# GP9 Platelet glycoprotein IX in Homo sapiens [P14770]

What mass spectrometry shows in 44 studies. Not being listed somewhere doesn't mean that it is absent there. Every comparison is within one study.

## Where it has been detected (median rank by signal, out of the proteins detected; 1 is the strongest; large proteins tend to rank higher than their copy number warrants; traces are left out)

platelets; #170 of 3100 (7 studies, 66 to 410)
blood; #180 of 3400 (1 study)
blood platelets; #230 of 2600 (4 studies, 69 to 1200)
white blood cells; #360 of 2100 (2 studies, 240 to 480)
leukocytes; #240 of 880 (1 study)
thrombus; #350 of 1800 (2 studies, 350 to 360)
platelet-rich fibrin; #110 of 180 (1 study)
mural thrombus; #360 of 1700 (1 study)
occipital artery; #630 of 4200 (1 study)
temporal artery; #700 of 4200 (1 study)
red blood cells; #290 of 550 (1 study)
blood plasma; #540 of 1100 (2 studies, 410 to 670)
skull; #1200 of 5100 (1 study)
vertebra; #1600 of 5700 (1 study)
HEL cells; #1600 of 5500 (1 study)
pelvis; #1700 of 5400 (1 study)
bone marrow plasma cells; #1300 of 2800 (1 study)
CD34+ bone marrow cells; #1800 of 4100 (1 study)
pelvis bone marrow; #2100 of 5500 (1 study)
vertebra bone marrow; #2200 of 5400 (1 study)
peripheral blood mononuclear cells; #2600 of 6300 (3 studies, 240 to 4000)
CD4+CCR6+ T cells; #3100 of 5000 (1 study)
peripheral blood leukemia cells; #3600 of 5800 (1 study)

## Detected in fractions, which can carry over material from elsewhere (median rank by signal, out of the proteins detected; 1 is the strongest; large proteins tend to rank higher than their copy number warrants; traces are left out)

platelets, extracellular vesicles; #38 of 570 (2 studies, 20 to 55)
CD138+ myeloma plasma cells, cell surface; #50 of 510 (1 study)
blood plasma, extracellular vesicles; #92 of 1100 (6 studies, 21 to 180)
platelets, secretome; #180 of 1900 (1 study)
bone marrow, extracellular vesicles; #140 of 950 (1 study)

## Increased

human carotid artery tissue; complicated lesion vs healthy artery: quantified only in Complicated lesion (n=5)
human carotid artery tissue; complicated lesion vs atheromatous plaque: quantified only in Complicated lesion (n=5)

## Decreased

adrenal gland tissue from children; adrenocortical tumour vs normal adrenal tissue: 1.7× (n=32)
surgically resected breast tissue from patients with triple-negative breast cancer; triple-negative breast tumor vs matched adjacent non-tumor tissue: 6.7× (n=9)